**Arabidopsis thaliana CYTB5-C (Cytochrome B5 isoform C) [Q9ZNV4]**

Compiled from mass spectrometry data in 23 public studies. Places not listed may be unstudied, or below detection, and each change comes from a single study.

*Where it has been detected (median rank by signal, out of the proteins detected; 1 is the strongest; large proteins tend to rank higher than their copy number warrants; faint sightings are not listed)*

leaf  no. 1400 of 3700 (3 studies, 1200 to 2400)
rosette  no. 940 of 1600 (1 study)
whole plant  no. 1700 of 4600 (4 studies, 1100 to 1700)
seedling  no. 2400 of 5000 (6 studies, 880 to 3800)
root  no. 2300 of 4800 (5 studies, 1300 to 3700)
shoot  no. 3300 of 6000 (3 studies, 1600 to 4200)

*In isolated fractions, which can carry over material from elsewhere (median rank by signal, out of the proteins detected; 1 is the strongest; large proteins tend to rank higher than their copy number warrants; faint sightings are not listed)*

root, plasma membrane  no. 930 of 4800 (1 study)

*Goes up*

ctu2 mutant vs wild type — shoots of 15-day-old Arabidopsis thaliana seedlings — 1.6-fold (n=6)
nitrogen starvation vs control with nitrogen — Arabidopsis thaliana Col-0 plants — 1.7-fold (n=4)
nitrogen starvation vs control with nitrogen, in atg8 nine-gene mutant — Arabidopsis thaliana plants — 1.6-fold (n=4)

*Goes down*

iron deficiency vs control — rosette leaves of hydroponically grown Arabidopsis thaliana Col-0 plants — 2.5-fold (n=4)
simultaneous copper and iron deficiency vs control — rosette leaves of hydroponically grown Arabidopsis thaliana Col-0 plants — 2.2-fold (n=4)
150 mM NaCl for 2 days vs untreated, in Col-0 — seedlings of Arabidopsis thaliana Col-0 — 1.6-fold (n=3)
lon1-1 mutant vs wild type Col-0 — 8-day-old dark-grown seedlings of Arabidopsis thaliana — 1.9-fold (n=3)
carbon starvation vs control with carbon — Arabidopsis thaliana Col-0 plants — 4.3-fold (n=4)
carbon starvation vs control with carbon, in atg5 knockout — Arabidopsis thaliana plants — 1.7-fold (n=4)
carbon starvation vs control with carbon, in atg7 knockout — Arabidopsis thaliana plants — 2.7-fold (n=4)
carbon starvation vs control with carbon, in atg8 nine-gene mutant — Arabidopsis thaliana plants — 2.5-fold (n=4)

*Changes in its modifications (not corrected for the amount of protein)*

K71 ubiquitination (K-ε-GG) (Q9ZNV4): dexamethasone (10 µM, 6 h, VND7 induction) vs mock, in VND7-VP16-GR line — 10-day-old Arabidopsis thaliana seedlings — quantified only in VND7 DEX (n=4)